**ydcS Polyamine ABC transporter, periplasmic polyamine-binding protein in Pseudomonas putida [Q88MT2]**

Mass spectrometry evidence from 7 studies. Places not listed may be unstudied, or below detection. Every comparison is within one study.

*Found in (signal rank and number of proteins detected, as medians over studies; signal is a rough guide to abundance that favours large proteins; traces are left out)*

- cultured cells; no. 1000 of 2100 (7 studies, 280 to 1400)

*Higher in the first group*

- Pseudomonas putida KT2440 CRISPRi strains engineered for isoprenol production; CRISPRi PP_0368+PP_0751+PP_0812+PP_0815 vs control strain: 2.1x (n=3)
- Pseudomonas putida KT2440 CRISPRi strains engineered for isoprenol production; CRISPRi PP_0368+PP_0812+PP_0813+PP_0815 vs control strain: 3.4x (n=3)
- Pseudomonas putida KT2440 CRISPRi strains engineered for isoprenol production; CRISPRi PP_0368+PP_0812+PP_0815+PP_2136 vs control strain: 2.3x (n=3)
- Pseudomonas putida KT2440 CRISPRi strains engineered for isoprenol production; CRISPRi PP_0751+PP_0814+PP_4189 vs control strain: 2.3x (n=3); this study has 6 more such comparisons

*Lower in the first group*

- engineered Pseudomonas putida KT2440 strain grown in M9 minimal medium; L-malate added to D-alanine vs D-alanine alone: 3.6x (n=3)
- Pseudomonas putida KT2440 strain HGL0640 cultured in M9 glucose medium; isoprenol vs no isoprenol: 2.9x (n=3)
- Pseudomonas putida KT2440 cells; 0.5 uM PQQ vs DMSO, start-phase culture: 1.7x (n=4)
- Pseudomonas putida KT2440 cells; 50 uM PQQ vs DMSO, start-phase culture: 2x (n=4)